**Ig heavy chain V region MOO (P01785) in Canis lupus**

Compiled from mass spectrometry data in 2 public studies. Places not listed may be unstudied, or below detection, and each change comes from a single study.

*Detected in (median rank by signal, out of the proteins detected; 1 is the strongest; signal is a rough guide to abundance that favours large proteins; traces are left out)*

- cerebrospinal fluid	rank 82 of 1000 (1 study)
- blood plasma	rank 84 of 220 (1 study)

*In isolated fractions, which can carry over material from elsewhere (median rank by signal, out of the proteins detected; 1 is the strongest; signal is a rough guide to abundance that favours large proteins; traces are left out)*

- cerebrospinal fluid, SEC fraction 5	rank 40 of 1200 (1 study)
- cerebrospinal fluid, depleted of abundant proteins	rank 52 of 1100 (1 study)
- cerebrospinal fluid, SEC fraction 4	rank 120 of 1100 (1 study)
- cerebrospinal fluid, extracellular vesicles	rank 260 of 1300 (1 study)

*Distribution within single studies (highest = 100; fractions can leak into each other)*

- fractions of cerebrospinal fluid: depleted of abundant proteins 100, SEC fraction 5 72, whole 56, SEC fraction 4 17, down to extracellular vesicles 7

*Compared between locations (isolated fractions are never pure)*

- SEC fraction 3 (EV-enriched) vs intact CSF [pooled cerebrospinal fluid from dogs]: 6.9× lower (n=3)
- SEC fraction 3 vs SEC fraction 4 [pooled cerebrospinal fluid from dogs]: 4× lower (n=3)
- SEC fraction 3 vs SEC fraction 5 [pooled cerebrospinal fluid from dogs]: 13× lower (n=3)